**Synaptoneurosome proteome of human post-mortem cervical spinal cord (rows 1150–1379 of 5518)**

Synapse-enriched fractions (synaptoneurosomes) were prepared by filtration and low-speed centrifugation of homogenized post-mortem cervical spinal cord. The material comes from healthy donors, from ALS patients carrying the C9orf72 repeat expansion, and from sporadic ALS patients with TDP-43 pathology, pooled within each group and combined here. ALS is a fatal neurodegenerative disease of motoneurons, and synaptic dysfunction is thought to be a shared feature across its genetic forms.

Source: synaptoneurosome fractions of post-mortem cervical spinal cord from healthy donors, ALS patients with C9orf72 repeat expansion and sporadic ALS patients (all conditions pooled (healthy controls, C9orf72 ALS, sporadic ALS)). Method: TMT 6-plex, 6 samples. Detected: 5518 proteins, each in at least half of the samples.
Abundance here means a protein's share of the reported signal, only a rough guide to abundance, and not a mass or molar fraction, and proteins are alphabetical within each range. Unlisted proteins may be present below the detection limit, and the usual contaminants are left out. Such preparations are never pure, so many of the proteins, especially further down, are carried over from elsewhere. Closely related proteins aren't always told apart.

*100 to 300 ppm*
Gene name	Protein id	Protein name	Usual location
ABCB7	O75027	Iron-sulfur clusters transporter ABCB7, mitochondrial	mitochondrion
ABCD3	P28288	ATP-binding cassette sub-family D member 3	peroxisome
ACAA1	P09110	3-ketoacyl-CoA thiolase, peroxisomal	peroxisome
ACOT9	Q9Y305	Acyl-coenzyme A thioesterase 9, mitochondrial	mitochondrion
ACSF2	Q96CM8	Medium-chain acyl-CoA ligase ACSF2, mitochondrial	mitochondrion
ADAM22	Q9P0K1	Disintegrin and metalloproteinase domain-containing protein 22	cell membrane and cell projection
ADAP1	O75689	Arf-GAP with dual PH domain-containing protein 1	nucleus and cytoplasm
ADCY8	P40145	Adenylate cyclase type 8	cell membrane and basolateral cell membrane
AGPS	O00116	Alkyldihydroxyacetonephosphate synthase, peroxisomal	peroxisome
AGT	P01019	Angiotensinogen	secreted
AIP	O00170	AH receptor-interacting protein	cytoplasm
AKR1C1	Q04828	Aldo-keto reductase family 1 member C1	cytoplasm and cytosol
ALAD	P13716	Delta-aminolevulinic acid dehydratase	cytoplasm and cytosol
ANXA4	P09525	Annexin A4	zymogen granule membrane
AP1M1	Q9BXS5	AP-1 complex subunit mu-1	Golgi and cytoplasmic vesicle
AP3B2	Q13367	AP-3 complex subunit beta-2	cytoplasmic vesicle and clathrin-coated vesicle membrane
AP3M1	Q9Y2T2	AP-3 complex subunit mu-1	Golgi and cytoplasmic vesicle membrane
APEH	P13798	Acylamino-acid-releasing enzyme	cytoplasm
APOO	Q9BUR5	MICOS complex subunit MIC26	mitochondrion and secreted
APPL2	Q8NEU8	DCC-interacting protein 13-beta	early endosome membrane and nucleus
ARHGAP23	Q9P227	Rho GTPase-activating protein 23	
ARHGAP5	Q13017	Rho GTPase-activating protein 5	cytoplasm and cell membrane
ARL8B	Q9NVJ2	ADP-ribosylation factor-like protein 8B	late endosome membrane and lysosome
ARMT1	Q9H993	Damage-control phosphatase ARMT1	
ARPC4	P59998	Actin-related protein 2/3 complex subunit 4	cytoplasm and cytoskeleton
ARRB1	P49407	Beta-arrestin-1	cytoplasm and nucleus
ATP1B3	P54709	Sodium/potassium-transporting ATPase subunit beta-3	apical cell membrane and basolateral cell membrane
ATP2B3	Q16720	Plasma membrane calcium-transporting ATPase 3	cell membrane and presynaptic cell membrane
ATP5IF1	Q9UII2	ATPase inhibitor, mitochondrial	mitochondrion
ATP5MG	O75964	ATP synthase F(0) complex subunit g, mitochondrial	mitochondrion
ATP6V0D1	P61421	V-type proton ATPase subunit d 1	membrane and lysosome
ATP9A	O75110	Probable phospholipid-transporting ATPase IIA	early endosome membrane and recycling endosome membrane
AUH	Q13825	Methylglutaconyl-CoA hydratase, mitochondrial	mitochondrion
BCAP29	Q9UHQ4	B-cell receptor-associated protein 29	endoplasmic reticulum
BPNT1	O95861	3'(2'),5'-bisphosphate nucleotidase 1	
BROX	Q5VW32	BRO1 domain-containing protein BROX	nucleus
CAB39	Q9Y376	Calcium-binding protein 39	cytoplasm
CACNA2D2	Q9NY47	Voltage-dependent calcium channel subunit alpha-2/delta-2	membrane
CAD	P27708	Multifunctional protein CAD	cytoplasm and nucleus
CALB1	P05937	Calbindin	
CAMK2B	Q13554	Calcium/calmodulin-dependent protein kinase type II subunit beta	cytoplasm and cytoskeleton
CAPZA1	P52907	F-actin-capping protein subunit alpha-1	cytoplasm and cytoskeleton
CDS2	O95674	Phosphatidate cytidylyltransferase 2	endoplasmic reticulum
CHDH	Q8NE62	Choline dehydrogenase, mitochondrial	mitochondrion
CNRIP1	Q96F85	CB1 cannabinoid receptor-interacting protein 1	
CNTNAP2	Q9UHC6	Contactin-associated protein-like 2	membrane and cell projection
COPG1	Q9Y678	Coatomer subunit gamma-1	cytoplasm and Golgi
CORO1B	Q9BR76	Coronin-1B	cytoplasm and cytoskeleton
CPNE2	Q96FN4	Copine-2	cytoplasm and nucleus
CSK	P41240	Tyrosine-protein kinase CSK	cytoplasm and cell membrane
CTTN	Q14247	Src substrate cortactin	cytoplasm and cytoskeleton
CYCS	P99999	Cytochrome c	mitochondrion
DBNL	Q9UJU6	Drebrin-like protein	cytoplasm and cytoskeleton
DCTN4	Q9UJW0	Dynactin subunit 4	cytoplasm and cytoskeleton
DDT/DDTL	P30046	D-dopachrome decarboxylase	cytoplasm
DDX19A/DDX19B	Q9NUU7	ATP-dependent RNA helicase DDX19A	cytoplasm and nucleus
DDX3X	O00571	ATP-dependent RNA helicase DDX3X	cell membrane and nucleus
DNAJB2	P25686	DnaJ homolog subfamily B member 2	cytoplasm and nucleus
DNAJC11	Q9NVH1	DnaJ homolog subfamily C member 11	mitochondrion
DOCK10	Q96BY6	Dedicator of cytokinesis protein 10	nucleus and cytoplasm
DTNA	Q9Y4J8	Dystrobrevin alpha	cytoplasm and synapse
DYNC1I1	O14576	Cytoplasmic dynein 1 intermediate chain 1	cytoplasm and chromosome
ECI1	P42126	Enoyl-CoA delta isomerase 1, mitochondrial	mitochondrion
EEFSEC	P57772	Selenocysteine-specific elongation factor	cytoplasm and nucleus
EIF2S1	P05198	Eukaryotic translation initiation factor 2 subunit 1	cytoplasm and stress granule
EIF3I	Q13347	Eukaryotic translation initiation factor 3 subunit I	cytoplasm
EIF4A2	Q14240	Eukaryotic initiation factor 4A-II	
EPB41	P11171	Protein 4.1	cytoplasm and cytoskeleton
EPHX2	P34913	Bifunctional epoxide hydrolase 2	cytoplasm and peroxisome
EPS15L1	Q9UBC2	Epidermal growth factor receptor substrate 15-like 1	cell membrane and nucleus
ESYT2	A0FGR8	Extended synaptotagmin-2	cell membrane and endoplasmic reticulum
ETF1	P62495	Eukaryotic peptide chain release factor subunit 1	cytoplasm
EXOC3	O60645	Exocyst complex component 3	cytoplasm and perinuclear region
EXOC5	O00471	Exocyst complex component 5	cytoplasm and midbody
FN3K	Q9H479	Fructosamine-3-kinase	
FOLH1	Q04609	Glutamate carboxypeptidase 2	cell membrane and cytoplasm
FSD1L	Q9BXM9	FSD1-like protein	
GABARAP	O95166	Gamma-aminobutyric acid receptor-associated protein	cytoplasmic vesicle and autophagosome membrane
GALC	P54803	Galactocerebrosidase	lysosome
GAPVD1	Q14C86	GTPase-activating protein and VPS9 domain-containing protein 1	membrane and endosome
GATM	P50440	Glycine amidinotransferase, mitochondrial	mitochondrion and cytoplasm
GJB1	P08034	Gap junction beta-1 protein	cell membrane and cell junction
GNA12	Q03113	Guanine nucleotide-binding protein subunit alpha-12	cell membrane and lateral cell membrane
GNAI3	P08754	Guanine nucleotide-binding protein G(i) subunit alpha-3	cytoplasm and cell membrane
GRB2	P62993	Growth factor receptor-bound protein 2	nucleus and cytoplasm
GRIPAP1	Q4V328	GRIP1-associated protein 1	early endosome membrane and recycling endosome membrane
GSTK1	Q9Y2Q3	Glutathione S-transferase kappa 1	peroxisome
GSTM1	P09488	Glutathione S-transferase Mu 1	cytoplasm
HBD	P02042	Hemoglobin subunit delta	
HDHD2	Q9H0R4	Haloacid dehalogenase-like hydrolase domain-containing protein 2	
HEBP1	Q9NRV9	Heme-binding protein 1	cytoplasm
HECTD4	Q9Y4D8	Probable E3 ubiquitin-protein ligase HECTD4	membrane
HMOX2	P30519	Heme oxygenase 2	microsome membrane and endoplasmic reticulum
HNRNPA2B1	P22626	Heterogeneous nuclear ribonucleoproteins A2/B1	nucleus and nucleoplasm
HNRNPD	Q14103	Heterogeneous nuclear ribonucleoprotein D0	nucleus and cytoplasm
HTT	P42858	Huntingtin	cytoplasm and nucleus
ICAM1	P05362	Intercellular adhesion molecule 1	membrane
IGHM	P01871	Immunoglobulin heavy constant mu	secreted and cell membrane
IGSF1	Q8N6C5	Immunoglobulin superfamily member 1	membrane and secreted
IPO7	O95373	Importin-7	cytoplasm and nucleus
ITGA7	Q13683	Integrin alpha-7	membrane
JUP	P14923	Junction plakoglobin	cell junction and adherens junction
KARS1	Q15046	Lysine--tRNA ligase	cytoplasm and cytosol
KIF5A	Q12840	Kinesin heavy chain isoform 5A	cytoplasm and perinuclear region
KIFBP	Q96EK5	KIF-binding protein	cytoplasm and cytoskeleton
KRAS	P01116	GTPase KRas	cell membrane and endomembrane system
KYAT1	Q16773	Kynurenine--oxoglutarate transaminase 1	cytoplasm and cytosol
LARS1	Q9P2J5	Leucine--tRNA ligase, cytoplasmic	cytoplasm
LCP1	P13796	Plastin-2	cytoplasm and cytoskeleton
LGI1	O95970	Leucine-rich glioma-inactivated protein 1	secreted and synapse
LRPAP1	P30533	Alpha-2-macroglobulin receptor-associated protein	rough endoplasmic reticulum lumen and endoplasmic reticulum
LRSAM1	Q6UWE0	E3 ubiquitin-protein ligase LRSAM1	cytoplasm
MARS1	P56192	Methionine--tRNA ligase, cytoplasmic	cytoplasm and cytosol
MBLAC2	Q68D91	Acyl-coenzyme A thioesterase MBLAC2	endoplasmic reticulum and cell membrane
MCAM	P43121	Cell surface glycoprotein MUC18	membrane
MCCC1	Q96RQ3	Methylcrotonoyl-CoA carboxylase subunit alpha, mitochondrial	mitochondrion
MGST3	O14880	Glutathione S-transferase 3, mitochondrial	mitochondrion
MMUT	P22033	Methylmalonyl-CoA mutase, mitochondrial	mitochondrion and cytoplasm
MOSPD2	Q8NHP6	Motile sperm domain-containing protein 2	endoplasmic reticulum
MSI2	Q96DH6	RNA-binding protein Musashi homolog 2	cytoplasm
MX1	P20591	Interferon-induced GTP-binding protein Mx1	cytoplasm and endoplasmic reticulum
MYO1C	O00159	Unconventional myosin-Ic	cytoplasm and nucleus
MYO1E	Q12965	Unconventional myosin-Ie	cytoplasm and cytoskeleton
NDRG4	Q9ULP0	Protein NDRG4	cytoplasm and cytosol
NDUFA11	Q86Y39	NADH dehydrogenase [ubiquinone] 1 alpha subcomplex subunit 11	mitochondrion
NDUFA13	Q9P0J0	NADH dehydrogenase [ubiquinone] 1 alpha subcomplex subunit 13	mitochondrion and nucleus
NDUFA6	P56556	NADH dehydrogenase [ubiquinone] 1 alpha subcomplex subunit 6	mitochondrion
NDUFB10	O96000	NADH dehydrogenase [ubiquinone] 1 beta subcomplex subunit 10	mitochondrion
NDUFB5	O43674	NADH dehydrogenase [ubiquinone] 1 beta subcomplex subunit 5, mitochondrial	mitochondrion
NDUFS6	O75380	NADH dehydrogenase [ubiquinone] iron-sulfur protein 6, mitochondrial	mitochondrion
NFS1	Q9Y697	Cysteine desulfurase	mitochondrion and cytoplasm
NIF3L1	Q9GZT8	NIF3-like protein 1	cytoplasm and nucleus
NIT2	Q9NQR4	Omega-amidase NIT2	cytoplasm
NRBP2	Q9NSY0	Nuclear receptor-binding protein 2	cytoplasm
NUCB1	Q02818	Nucleobindin-1	Golgi and cytoplasm
OGA	O60502	Protein O-GlcNAcase	nucleus and cytoplasm
ORM1	P02763	Alpha-1-acid glycoprotein 1	secreted
OSBP	P22059	Oxysterol-binding protein 1	cytoplasm and cytosol
OSBPL1A	Q9BXW6	Oxysterol-binding protein-related protein 1	late endosome
OTUD7B	Q6GQQ9	OTU domain-containing protein 7B	cytoplasm and nucleus
OXR1	Q8N573	Oxidation resistance protein 1	mitochondrion
PARVA	Q9NVD7	Alpha-parvin	cell junction and focal adhesion
PCYT2	Q99447	Ethanolamine-phosphate cytidylyltransferase	
PDIA6	Q15084	Protein disulfide-isomerase A6	endoplasmic reticulum and cell membrane
PDLIM5	Q96HC4	PDZ and LIM domain protein 5	postsynaptic density and presynapse
PEPD	P12955	Xaa-Pro dipeptidase	
PFDN1	O60925	Prefoldin subunit 1	
PHKA1	P46020	Phosphorylase b kinase regulatory subunit alpha, skeletal muscle isoform	cell membrane
PKP4	Q99569	Plakophilin-4	cell junction and desmosome
PLD2	O14939	Phospholipase D2	cell membrane
PLXNA4	Q9HCM2	Plexin-A4	cell membrane
PLXNC1	O60486	Plexin-C1	membrane
PPFIA3	O75145	Liprin-alpha-3	cytoplasm and cytoplasmic vesicle
PPP1CA	P62136	Serine/threonine-protein phosphatase PP1-alpha catalytic subunit	cytoplasm and nucleus
PPP1R7	Q15435	Protein phosphatase 1 regulatory subunit 7	nucleus
PRKAR2B	P31323	cAMP-dependent protein kinase type II-beta regulatory subunit	cytoplasm and cell membrane
PRKCSH	P14314	Glucosidase 2 subunit beta	endoplasmic reticulum
PRMT5	O14744	Protein arginine N-methyltransferase 5	cytoplasm and nucleus
PRODH	O43272	Proline dehydrogenase 1, mitochondrial	mitochondrion
PRUNE2	Q8WUY3	Protein prune homolog 2	cytoplasm
PSMA3	P25788	Proteasome subunit alpha type-3	cytoplasm and nucleus
PSMA7	O14818	Proteasome subunit alpha type-7	cytoplasm and nucleus
PSMB1	P20618	Proteasome subunit beta type-1	cytoplasm and nucleus
PSMB5	P28074	Proteasome subunit beta type-5	cytoplasm and nucleus
PSMC2	P35998	26S proteasome regulatory subunit 7	cytoplasm
PSMD13	Q9UNM6	26S proteasome non-ATPase regulatory subunit 13	
PSMD14	O00487	26S proteasome non-ATPase regulatory subunit 14	
PSMD4	P55036	26S proteasome non-ATPase regulatory subunit 4	
PSME1	Q06323	Proteasome activator complex subunit 1	
PTGES3	Q15185	Prostaglandin E synthase 3	cytoplasm
PTGR1	Q14914	Prostaglandin reductase 1	cytoplasm
PTPRA	P18433	Receptor-type tyrosine-protein phosphatase alpha	cell membrane and cell junction
PYGL	P06737	Glycogen phosphorylase, liver form	cytoplasm and cytosol
QARS1	P47897	Glutamine--tRNA ligase	cytoplasm and cytosol
QKI	Q96PU8	KH domain-containing RNA-binding protein QKI	nucleus and cytoplasm
RAB23	Q9ULC3	Ras-related protein Rab-23	cell membrane and cytoplasm
RAB3GAP1	Q15042	Rab3 GTPase-activating protein catalytic subunit	cytoplasm and endoplasmic reticulum
RAD23B	P54727	UV excision repair protein RAD23 homolog B	nucleus and cytoplasm
RALB	P11234	Ras-related protein Ral-B	cell membrane and midbody
RAP2A	P10114	Ras-related protein Rap-2a	midbody and cell projection
RASA4/RASA4B	O43374	Ras GTPase-activating protein 4	cytoplasm and cytosol
RCN1	Q15293	Reticulocalbin-1	endoplasmic reticulum
RHEB	Q15382	GTP-binding protein Rheb	endomembrane system and lysosome
RPL11	P62913	Large ribosomal subunit protein uL5	nucleus and nucleolus
RPL13	P26373	Large ribosomal subunit protein eL13	cytoplasm
RPL17	P18621	Large ribosomal subunit protein uL22	cytoplasm
RPL24	P83731	Large ribosomal subunit protein eL24	cytoplasm
RPL30	P62888	Large ribosomal subunit protein eL30	cytoplasm
RPS23	P62266	Small ribosomal subunit protein uS12	cytoplasm and cytosol
RPS6KA1	Q15418	Ribosomal protein S6 kinase alpha-1	nucleus and cytoplasm
S100A10	P60903	Protein S100-A10	
SACS	Q9NZJ4	Sacsin	cytoplasm
SCFD1	Q8WVM8	Sec1 family domain-containing protein 1	cytoplasm and endoplasmic reticulum
SDR39U1	Q9NRG7	Epimerase family protein SDR39U1	
SGTA	O43765	Small glutamine-rich tetratricopeptide repeat-containing protein alpha	cytoplasm and nucleus
SH3BGRL3	Q9H299	SH3 domain-binding glutamic acid-rich-like protein 3	cytoplasm and cytosol
SH3GL3	Q99963	Endophilin-A3	cytoplasm and early endosome membrane
SLC16A1	P53985	Monocarboxylate transporter 1	cell membrane and basolateral cell membrane
SLC25A20	O43772	Mitochondrial carnitine/acylcarnitine carrier protein	mitochondrion
SLC2A3	P11169	Solute carrier family 2, facilitated glucose transporter member 3	cell membrane and perikaryon
SNX18	Q96RF0	Sorting nexin-18	endomembrane system and endosome membrane
SNX5	Q9Y5X3	Sorting nexin-5	endosome and early endosome
SORT1	Q99523	Sortilin	Golgi and endosome membrane
SPR	P35270	Sepiapterin reductase	cytoplasm
SUGT1	Q9Y2Z0	Protein SGT1 homolog	cytoplasm and nucleus
SYT1	P21579	Synaptotagmin-1	cytoplasmic vesicle and secretory vesicle membrane
TAGLN2	P37802	Transgelin-2	
TBC1D24	Q9ULP9	TBC1 domain family member 24	cell membrane and cytoplasm
TFAM	Q00059	Transcription factor A, mitochondrial	mitochondrion
TIMM44	O43615	Mitochondrial import inner membrane translocase subunit TIM44	mitochondrion
TMT1A	Q9H8H3	Thiol S-methyltransferase TMT1A	lipid droplet and endoplasmic reticulum
TMX1	Q9H3N1	Thioredoxin-related transmembrane protein 1	endoplasmic reticulum and mitochondrion
TOMM40	O96008	Mitochondrial import receptor subunit TOM40 homolog	mitochondrion
UBE2L3/UBE2L5	P68036	Ubiquitin-conjugating enzyme E2 L3	nucleus and cytoplasm
UBE2O	Q9C0C9	(E3-independent) E2 ubiquitin-conjugating enzyme	cytoplasm and nucleus
UBE4A	Q14139	Ubiquitin conjugation factor E4 A	cytoplasm
UCHL5	Q9Y5K5	Ubiquitin carboxyl-terminal hydrolase isozyme L5	cytoplasm and nucleus
UFL1	O94874	E3 UFM1-protein ligase 1	endoplasmic reticulum and cytoplasm
USP7	Q93009	Ubiquitin carboxyl-terminal hydrolase 7	nucleus and cytoplasm
VAC14	Q08AM6	Protein VAC14 homolog	endosome membrane and microsome membrane
VPS11	Q9H270	Vacuolar protein sorting-associated protein 11 homolog	endosome and late endosome membrane
VPS16	Q9H269	Vacuolar protein sorting-associated protein 16 homolog	late endosome membrane and lysosome
VPS35L	Q7Z3J2	VPS35 endosomal protein-sorting factor-like	membrane and endosome
VPS8	Q8N3P4	Vacuolar protein sorting-associated protein 8 homolog	early endosome
VTA1	Q9NP79	Vacuolar protein sorting-associated protein VTA1 homolog	cytoplasm and endosome membrane
WDFY3	Q8IZQ1	WD repeat and FYVE domain-containing protein 3	nucleus and cytoplasm
WDR47	O94967	WD repeat-containing protein 47	cytoplasm and cytoskeleton
WDR48	Q8TAF3	WD repeat-containing protein 48	nucleus and cytoplasm
XPOT	O43592	Exportin-T	nucleus and cytoplasm
ZMPSTE24	O75844	CAAX prenyl protease 1 homolog	endoplasmic reticulum and nucleus